## Homo sapiens HPSE – Heparanase [Q9Y251]

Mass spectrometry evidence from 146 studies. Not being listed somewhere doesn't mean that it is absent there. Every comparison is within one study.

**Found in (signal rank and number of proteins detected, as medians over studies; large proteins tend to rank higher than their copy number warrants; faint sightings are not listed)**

- platelets [no. 340 of 3100 (7 studies, 160 to 650)]
- blood platelets [no. 300 of 1900 (3 studies, 240 to 430)]
- peripheral blood mononuclear cells [no. 620 of 6300 (3 studies, 570 to 1700)]
- leukocytes [no. 270 of 880 (1 study)]
- stratum corneum [no. 800 of 3500 (1 study)]
- occipital artery [no. 880 of 4200 (1 study)]
- thrombus [no. 590 of 1800 (2 studies, 350 to 840)]
- mesenchymal stem cells [no. 1400 of 7500 (1 study)]
- intermediate monocytes [no. 1100 of 4100 (1 study)]
- NCI-H660 cells [no. 2000 of 9500 (1 study)]
- mural thrombus [no. 1000 of 1700 (1 study)]
- induced hepatocytes [no. 2000 of 5900 (1 study)]
- CD4+ CAR-T cells [no. 1900 of 5100 (1 study)]
- QH cells [no. 1600 of 3500 (1 study)]
- CD8+ CAR-T cells [no. 2500 of 6400 (1 study)]
- blood [no. 1800 of 3400 (1 study)]
- stem cell-derived islets [no. 2200 of 4700 (1 study)]
- monocytes [no. 2000 of 3400 (2 studies, 1400 to 2500)]
- diffuse intrinsic pontine glioma cells [no. 2200 of 4100 (1 study)]
- internal thoracic artery endothelial cells [no. 1900 of 3000 (1 study)]
- temporal artery [no. 2300 of 4200 (1 study)]
- glioma stem cells [no. 2700 of 5300 (2 studies, 2100 to 3200)]
- MDA-MB-231 cells [no. 3100 of 7000 (5 studies, 1300 to 6200)]
- fibroblasts [no. 3200 of 7600 (1 study)]
- D283 Med cells [no. 3600 of 9600 (1 study)]
- SW48 cells [no. 2200 of 3400 (1 study)]
- T cells [no. 2600 of 4600 (2 studies, 2300 to 2900)]
- HAP1 cells [no. 3300 of 7200 (7 studies, 2100 to 5100)]
- pelvis [no. 2900 of 5400 (1 study)]
- BT-549 cells [no. 3300 of 7000 (3 studies, 360 to 5000)]
- colon [no. 2800 of 4800 (1 study)]
- LNCaP AI cells [no. 3400 of 6700 (1 study)]
- vertebra [no. 3100 of 5700 (1 study)]
- T-REx-293 cells [no. 4000 of 8900 (1 study)]
- endothelial colony forming cells [no. 3900 of 8300 (1 study)]
- skull [no. 2800 of 4200 (2 studies, 2100 to 3500)]
- N/TERT-1 keratinocytes [no. 3700 of 6900 (1 study)]
- lung microvascular endothelial cells [no. 3000 of 4600 (1 study)]
- vertebra bone marrow [no. 3300 of 5400 (1 study)]
- KM12 cells [no. 3000 of 4300 (1 study)]
- OV231 cells [no. 3900 of 7200 (1 study)]
- TT cells [no. 4200 of 8100 (1 study)]
- CD34+ hematopoietic stem/progenitor cells [no. 4000 of 7000 (1 study)]
- skin organoid epidermis [no. 4100 of 7100 (1 study)]
- brain microvascular endothelial cells [no. 3600 of 5300 (1 study)]
- LS180 cells [no. 5200 of 11000 (1 study)]
- iPSC-derived macrophages [no. 4200 of 7200 (2 studies, 3300 to 5100)]
- thoracic aorta [no. 4100 of 6800 (1 study)]
- MM.1S cells [no. 4200 of 6900 (4 studies, 3100 to 4500)]
- SUM159PT cells [no. 3900 of 6000 (2 studies, 3800 to 4000)]
- pelvis bone marrow [no. 3700 of 5500 (1 study)]
- HCT116 cells [no. 4200 of 6900 (4 studies, 3800 to 5400)]
- proximal tubular epithelial cells [no. 4100 of 6400 (1 study)]
- HT-1080 cells [no. 4800 of 8900 (1 study)]
- SaOS-2 cells [no. 4300 of 7000 (1 study)]
- umbilical vein endothelial cells [no. 4200 of 6700 (1 study)]
- AML cells [no. 4300 of 6600 (1 study)]
- aortic endothelial cells [no. 4900 of 8600 (1 study)]
- NCI-H1975 cells [no. 4800 of 7900 (1 study)]
- HUVEC [no. 4300 of 6300 (2 studies, 4200 to 4400)]
- liver sinusoidal endothelial cells [no. 4500 of 6800 (1 study)]
- LM2 cells [no. 4600 of 7100 (1 study)]
- KM12C cells [no. 4500 of 6800 (1 study)]
- KM12SM cells [no. 4500 of 6700 (1 study)]
- SNU-C5 cells (Homo sapiens with Escherichia coli) [no. 5300 of 9100 (1 study)]
- kidney endothelial cells [no. 5100 of 8500 (1 study)]
- SNU-C5 cells [no. 5000 of 8000 (1 study)]
- dermal microvascular endothelial cells [no. 4500 of 6500 (1 study)]
- Ramos cells [no. 4600 of 6600 (1 study)]
- JJN-3 cells [no. 5300 of 8400 (1 study)]
- brain endothelial cells [no. 5400 of 8500 (1 study)]
- mobilized peripheral blood CD34+ cells [no. 5300 of 8300 (1 study)]
- cardiac endothelial cells [no. 5500 of 8400 (1 study)]
- lung endothelial cells [no. 5600 of 8500 (1 study)]
- BLM cells [no. 5300 of 7700 (1 study)]
- LPS141 cells [no. 5500 of 8200 (1 study)]
- U2OS cells [no. 5300 of 7600 (5 studies, 1900 to 6900)]
- MD55A3 cells [no. 5300 of 7700 (1 study)]
- KCNR cells [no. 5700 of 8700 (1 study)]
- HEK293 cells [no. 6100 of 9900 (2 studies, 5700 to 6500)]
- liver endothelial cells [no. 5600 of 8400 (1 study)]
- HEK293 Flp-In cells [no. 5800 of 8400 (1 study)]
- PC-3 cells [no. 6000 of 9000 (1 study)]
- DLD-1 cells [no. 6200 of 9300 (2 studies, 6100 to 6200)]
- Merkel cell carcinoma xenograft tumor (Homo sapiens with Mus musculus) [no. 6600 of 11000 (1 study)]

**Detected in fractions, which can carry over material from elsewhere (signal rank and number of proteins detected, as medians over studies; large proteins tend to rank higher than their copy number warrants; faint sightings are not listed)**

- platelets, secretome [no. 190 of 1900 (1 study)]
- platelets, extracellular vesicles [no. 150 of 810 (1 study)]
- blood plasma, depleted of abundant proteins [no. 320 of 3500 (2 studies, 280 to 360)]
- blood plasma, extracellular vesicles [no. 380 of 2500 (3 studies, 200 to 400)]
- HEK293T cells, lysosomes [no. 450 of 2700 (1 study)]
- RKO cells, culture medium [no. 480 of 2200 (1 study)]
- A549 cells, late endosomes (Homo sapiens with Influenza A virus) [no. 930 of 7200 (1 study)]

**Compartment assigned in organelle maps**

- lysosome [U2OS cells]

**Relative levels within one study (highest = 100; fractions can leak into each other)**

- autonomic ganglia cancer cell lines 100, esophagus cancer cell lines 80, thyroid cancer cells 61, central nervous system cancer cell lines 55, down to haematopoietic and lymphoid cancer cell lines 12
- BT-549 cells 100, HCC70 cells 21, HCC1937 cells 16, SK-BR-3 cells 16, down to MCF7 cells 11
- HCC1143 cells 100, CAL-51 cells 61, SUM149PT cells 54, MDA-MB-157 cells 41, down to T47D cells 16
- BT-549 cells 100, HCC1937 cells 31, HCC2157 cells 26, HCC1599 cells 26, down to MDA-MB-468 cells 23
- TALL-104 cells 100, COG-LL-394h cells 81, NALM-16 cells 67, KOPN-8 cells 52, down to Jurkat cells 2
- TT cells 100, SU.86.86 cells 22, COR-L24 cells 14, KYSE-270 cells 8
- NOMO-1 cells 100
- BT-549 cells 100, MDA-MB-231 cells 24, MCF10A cells 1

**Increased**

- TGS1 knockdown vs control shRNA — human acute myeloid leukaemia cells — 1.5x (n=3)
- 24 h after induction vs uninduced, both DMSO vehicle — chromatin fraction of human BLaER1 cells — 4.2x (n=3)
- COVID-19 patients vs healthy controls — high-abundance-protein-depleted serum from adult humans — 1.3x (n=7)
- 100 µM paraquat (24 h) vs untreated — primary human brain microvascular endothelial cells expanded in culture — 2.6x (n=3)
- BT-549 triple-negative breast cancer cells vs non-tumorigenic MCF-10A cells — human BT-549 breast cancer cells vs human MCF-10A breast epithelial cells — 120x (n=9)
- 5 µM FRB44 vs untreated — patient-derived GNS166 glioma stem cells cultured as adherent neural stem cell cultures — 2.3x (n=4)
- 5 µM FRB56 vs untreated — patient-derived GNS166 glioma stem cells cultured as adherent neural stem cell cultures — 2.5x (n=4)
- USP18 knockout vs wild type, both treated with IFN — human HAP1 cells — quantified only in KO + IFN (n=3)
- IFNα2a vs untreated, in USP18 knockout — human HAP1 cells — quantified only in KO + IFN (n=3)
- BRG1 knockout after 8 months vs early time point — human HCT116 colorectal cancer cells — 1.4x (n=2)
- hypoxia (1% O2, 1 week) vs normoxia (21% O2) — human HEK293 wild-type cells — 2x (n=3)
- chronic heat stress 39 °C for 4 days vs 37 °C, wild type — human HEK293T cells — 3.2x (n=3)
- chronic heat stress 39 °C for 4 days vs 37 °C, Hsp90α knockout — human HEK293T cells — 3.3x (n=3)
- chronic heat stress 39 °C for 4 days vs 37 °C, Hsp90β knockout — human HEK293T cells — 3.4x (n=3)
- lesional vs non-lesional skin of psoriasis patients — laser-microdissected inner epidermis (excluding stratum corneum) of human skin biopsies — 2.2x (n=8)
- lesional psoriasis skin vs healthy control skin — laser-microdissected inner epidermis (excluding stratum corneum) of human skin biopsies — 2.4x (n=8)
- day 17 of differentiation vs day 0 — human induced pluripotent stem cells differentiated into keratinocytes in culture — 3.5x (n=5)
- day 3 of neuronal differentiation vs undifferentiated iPSCs — human KOLF2.1J iPSCs differentiated into neurons in culture — 1.7x (n=5)
- day 21 of differentiation vs day 0 iPSCs — human Ff-I01 iPSCs differentiated into hepatocyte-like cells in 2D culture — 4.9x (n=3)
- MDA-MB-231 triple-negative breast cancer cells vs non-tumorigenic MCF-10A cells — human MDA-MB-231 breast cancer cells vs human MCF-10A breast epithelial cells — 21x (n=9)
- RMC-7977 (24 h) vs DMSO — human PANC-1 pancreatic cancer cells — 1.7x (n=3)
- RMC-7977 (168 h) vs DMSO — human PANC-1 pancreatic cancer cells — 3.9x (n=3)
- β-boswellic acid (50 µM, 48 h) vs untreated — human PC-3 prostate cancer cells — 1.6x (n=3)
- differentiation for 10 days vs undifferentiated, wild type — human SH-SY5Y neuroblastoma cells — 1.7x (n=3)
- CPSF6 knockdown vs non-silencing control, both at 37 °C — human U-2 OS osteosarcoma cells — 1.8x (n=4)
- H2O2 (60 min) vs untreated — chromatin fraction of human U2OS cells — 1.8x (n=4)
- reconditioning with whole blood vs decellularized — tissue-engineered human veins — 3x (n=15)

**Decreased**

- 22Rv1 prostate cancer cells vs benign RWPE-1 cells, both in MEM — human 22Rv1 prostate cancer cells vs human RWPE-1 benign prostate epithelial cells — 5.6x (n=3)
- LPS (24 h) vs untreated — differentiated polarized monolayers of human ARPE-19 cells — 1.5x (n=3)
- 7 days storage vs immediate processing, citrate tube — large extracellular vesicles isolated from blood plasma of healthy adults — 45x (n=3)
- gefitinib-resistant HCC827/GR vs parental HCC827 — human HCC827 lung adenocarcinoma cells — 1.7x (n=3)
- auxin-induced UPF1 depletion (24 h) vs DMSO — human HCT116 cells with auxin-inducible degron-tagged UPF1 — 1.6x (n=4)
- indisulam (24 h) vs DMSO — human HCT116 cells — 1.8x (n=6)
- NDUFB3 knockout vs wild type — human HEK293T cells — 1.6x (n=3)
- LYSET knockout vs wild type — lysosomes purified from human HEK293T cells — 2.7x (n=3)
- elesclomol with CuCl2 vs vehicle (DMSO) — human HT-1080 fibrosarcoma cells — 1.3x (n=3)
- day 7 of neuronal differentiation vs undifferentiated iPSCs — human KOLF2.1J iPSCs differentiated into neurons in culture — 2.6x (n=5)
- day 13 of differentiation vs day 0 iPSCs — human Ff-I01 iPSCs differentiated into hepatocyte-like cells in 2D culture — 1.6x (n=3)
- PUM2 siRNA vs non-targeting siRNA — human KGN granulosa tumor cells — 1.6x (n=3)
- LNCaP prostate cancer cells vs benign RWPE-1 cells, both in MEM — human LNCaP prostate cancer cells vs human RWPE-1 benign prostate epithelial cells — quantified only in RWPE-1 MEM (n=3)
- stimulation (anti-CD3/CD28, IL-12, IL-18, 18 h) vs IL-2 only — IL-2 expanded human MAIT cells isolated from blood and cultured — 3.9x (n=4)
- palbociclib (7 days) vs DMSO — serum-free culture medium of human MDA-MB-231 breast cancer cells — 2.2x (n=3)
- TR-57 (150 nM, 48 h) vs DMSO vehicle — human MDA-MB-231 triple-negative breast cancer cells — 2.6x (n=11)
- IFN-γ (24 h) vs no IFN-γ, both with PTP4A1 siRNA — human NCI-H1944 lung adenocarcinoma cells — 1.4x (n=3)
- IFN-γ (48 h) vs no IFN-γ, both with PTP4A1 siRNA — human NCI-H1944 lung adenocarcinoma cells — 1.3x (n=3)
- PC3 prostate cancer cells vs benign RWPE-1 cells, both in MEM — human PC3 prostate cancer cells vs human RWPE-1 benign prostate epithelial cells — 3.6x (n=3)
- temozolomide for 10 days vs untreated — human U251 glioblastoma cells under continuous temozolomide treatment — 2x (n=5)

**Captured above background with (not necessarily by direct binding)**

- TMEM192-3xHA vs TMEM192-2xFLAG IP, in parental cells — lysosome immunoprecipitations from human 293T cells expressing tagged TMEM192 — quantified only in PAR HA LysoIP (n=4)
- TMEM192-3xHA vs TMEM192-2xFLAG IP, in TECPR2 mutant cells — lysosome immunoprecipitations from human 293T cells expressing tagged TMEM192 — quantified only in MUT HA LysoIP (n=4)

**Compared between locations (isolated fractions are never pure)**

- late vs early endosomes, infected without amphotericin B — Homo sapiens A549 cells — 5.6x higher (n=3)